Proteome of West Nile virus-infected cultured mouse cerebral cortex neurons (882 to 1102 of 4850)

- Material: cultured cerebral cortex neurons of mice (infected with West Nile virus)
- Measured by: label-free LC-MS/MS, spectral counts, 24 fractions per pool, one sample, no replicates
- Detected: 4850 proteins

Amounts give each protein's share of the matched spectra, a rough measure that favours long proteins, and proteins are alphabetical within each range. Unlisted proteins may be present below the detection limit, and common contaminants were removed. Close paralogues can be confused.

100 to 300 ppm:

- Aacs
- Aak1
- Abat
- Acaa2
- Acad9
- Acsl3
- Actl6b
- Actn1
- Actr10
- Actr1b
- Adnp
- Adprh
- Adsl
- Aimp1
- Ak2
- Akap12
- Aldh6a1
- Alyref
- Amph
- Arhgef2
- Armc6
- Atp1b1
- Atxn2
- Bag6
- Bcl11b
- Bclaf1
- Bin1
- Bub3
- Cacna2d1
- Cacybp
- Camkv
- Cbx1
- Ccar1
- Ccdc47
- Celf1
- Cenpv
- Clic4
- Cmas
- Cnpy2
- Cope
- Coro1b
- Coro7
- Cotl1
- Cox4i1
- Cul2
- Cul5
- Cyfip1
- Cyria
- Cyrib
- Dazap1
- Dcps
- Dctn4
- Dkc1
- Dlat
- Dnajc8
- Dnm2
- Dnmt3a
- Eef1a2
- Eef1b
- Eif3f
- Eif3l
- Elavl2/Elavl4
- Elp2
- Enah
- Etfb
- Ewsr1
- Exoc1
- Exoc2
- Exoc4
- Farsa
- Fkbp5
- Fkbp8
- Fmr1
- Fsd1l
- Gaa
- Gapvd1
- Gatad2b
- Glrx3
- Glul
- Gnai1
- Gnai3
- Golga2
- Gpm6a
- Gps1
- Grk2
- Gstm1
- Gstp1
- Gtf3c1
- Gtpbp1
- Guk1
- Hdgf
- Herc2
- Hspe1
- Htatsf1
- Idh3g
- Kdm1a
- Kif3b
- Larp1
- Lasp1
- Limch1
- Lrrc47
- Madd
- Mark3
- Mccc2
- Mcm4
- Mcm5
- Mcm6
- Me2
- Mecp2
- Msh2
- Nacad
- Nae1
- Napb
- Naxd
- Ncbp1
- Ncoa5
- Ndufa9
- Nedd4l
- Nf1
- Nipbl
- Nsd2
- Nup133
- Ogfr
- Pafah1b3
- Pak3
- Pbrm1
- Pdcd6ip
- Pds5b
- Pdxp
- Pfdn2
- Pgm1
- Pgrmc1/Pgrmc2
- Picalm
- Pitpna
- Pitrm1
- Plxnb2
- Pnn
- Ppm1a
- Ppp1r21
- Ppp3cb
- Prkce
- Prmt5
- Prpf31
- Prrc2a
- Psma3
- Psmb2
- Psmd4
- Psmd5
- Ptpn11
- Ptprs
- Rab10/Rab13
- Rab1b
- Rab3a
- Rab6a
- Rabgap1
- Rac1/Rac2
- Rad23b
- Rala
- Rbbp4
- Relch
- Rnf214
- Rnf40
- RO60
- Rpl11
- Rpl13
- Rpl13a
- Rpl19
- Rpl24
- Rpl26
- Rpl27
- Rpl30
- Rps21
- Rps28
- Rps9
- Rrm1
- Sar1a
- Sarm1
- Sccpdh
- Sec22b
- Serpinh1
- Sfxn3
- Sgta
- Slc1a3
- Slc3a2
- Sltm
- Smarca2
- Snrnp70
- Snrpb/Snrpn
- Snrpd3
- Snx6
- Spag9
- Specc1l
- Srgap1
- Srsf5
- Stx1b
- Synj1
- Tbcb
- Tiprl
- Tmed10
- Tnpo1
- Tom1l2
- Tomm40
- Tpm1
- Tpm4
- Tra2b
- Trim3
- Trim67
- Trip12
- Trrap
- Ttc3
- U2af1/U2af1l4
- Uba6
- Uchl3/Uchl4
- Usp24
- Usp4
- Vcl
- Vps26b
- Washc2
- Wdfy3
- Wdr37
- Ykt6